NAD(P)-binding domain-containing protein (5565330), Aedes aegypti [Q16FC8]

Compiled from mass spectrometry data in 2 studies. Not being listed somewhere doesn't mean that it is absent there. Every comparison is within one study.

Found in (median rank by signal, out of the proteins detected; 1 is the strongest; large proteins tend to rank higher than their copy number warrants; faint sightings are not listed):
* Aag-2 cells (Aedes aegypti with Chikungunya virus) — rank 590 of 1300 (1 study)
* Aag-2 cells — rank 690 of 1400 (1 study)
* testis (Aedes aegypti with Wolbachia pipientis) — rank 960 of 2400 (1 study)

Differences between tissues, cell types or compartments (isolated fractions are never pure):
* Aedes aegypti | early embryo vs testis | quantified only in testis (n=3)